# Metabolites identified by LC-MS/MS in pooled tissues of winged spindle (Euonymus alatus)

Euonymus alatus, the winged spindle or burning bush, is a deciduous shrub of the Celastraceae family whose twigs carry corky wings and are used in traditional Chinese medicine. Extracts from several of its tissues were pooled and profiled by liquid chromatography with tandem mass spectrometry. Compounds were named by matching fragment spectra against reference libraries, so the list covers only a small part of the plant's metabolites.

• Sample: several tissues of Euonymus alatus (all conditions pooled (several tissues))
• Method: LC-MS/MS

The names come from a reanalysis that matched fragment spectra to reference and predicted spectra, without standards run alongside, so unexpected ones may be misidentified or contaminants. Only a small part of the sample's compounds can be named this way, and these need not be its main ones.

• 2-Isopropylmalic acid
• 3,4,5-Trimethoxyphenol
• 4-Oxododecanedioic acid
• 5'-Methylthioadenosine
• Choline
• Citric acid
• Coumaroylagmatine
• Dehydroascorbic acid
• Epigallocatechin
• Malic acid
• N-Acetylphenylalanine
• N-Acetyltryptophan
• N6-Threonylcarbamoyladenosine
• Nicotinamide riboside
• Pantothenic acid
• Phenylalanine
• Phosphocholine
• Pinocembrin
• Riboflavin
• Tryptophan

Most names are primary metabolites, including the citric acid cycle intermediates citric and malic acid, the amino acids phenylalanine and tryptophan, and vitamins such as riboflavin and pantothenic acid. Specialised phenolics also appear, including the flavan-3-ol epigallocatechin, the flavanone pinocembrin and the hydroxycinnamic acid amide coumaroylagmatine. Each name rests on a library match in a single run, so individual identifications should be treated as tentative.